CAB2 Phosphopantothenate--cysteine ligase CAB2 in Saccharomyces cerevisiae [P40506]

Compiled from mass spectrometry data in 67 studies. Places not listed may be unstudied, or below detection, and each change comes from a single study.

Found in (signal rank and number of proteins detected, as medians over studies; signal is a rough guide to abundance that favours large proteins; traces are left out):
meiotic cells [rank 700 of 2600 (1 study)]
cultured cells [rank 1300 of 3400 (64 studies, middle half 1000 to 1600)]
colonies [rank 1600 of 2500 (1 study)]

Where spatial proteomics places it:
cytosol [yeast cells]

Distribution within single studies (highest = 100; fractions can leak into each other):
fractions of cultured cells: carbonate-washed membranes 100, ER membranes, Rtn1 immunoisolation 77, crude membranes 45, whole 45
fractions of cultured cells: cytosol 100, 12,000 g pellet 25, 3,000 g pellet 25, 24,000 g pellet 21, down to 78,000 g pellet 4

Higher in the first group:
Saccharomyces cerevisiae cells; 42 °C for 60 min vs 25 °C, Hsf1-depleted Msn2/4-deleted cells: 1.7-fold (n=3)
Saccharomyces cerevisiae cells; 37 °C for 60 min vs 25 °C, Hsf1-depleted Msn2/4-deleted cells: 2.1-fold (n=3)
Saccharomyces cerevisiae cells; Hsf1 depletion with Msn2/Msn4 deletion vs wild type, at 37 °C for 60 min: 3.1-fold (n=3)
clarified lysate of Saccharomyces cerevisiae BY4742 cells from log-phase culture; desiccated and rehydrated soluble fraction vs total lysate: 1.6-fold (n=3)
whole-cell homogenate of Saccharomyces cerevisiae (strain SSY122) cells grown in SCD medium; 8 mM DTT (2 h) vs untreated: 1.8-fold (n=3)
Saccharomyces cerevisiae cells; ethanol vs glucose as carbon source, wild type: 1.9-fold (n=4)
whole cells of Saccharomyces cerevisiae strain BY4741; oleate vs glucose as carbon source: 1.9-fold (n=4)

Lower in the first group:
Saccharomyces cerevisiae chemostat cultures at dilution rate 0.2 per hour; nitrogen limitation (C/N 30) vs carbon limitation: 1.3-fold (n=2)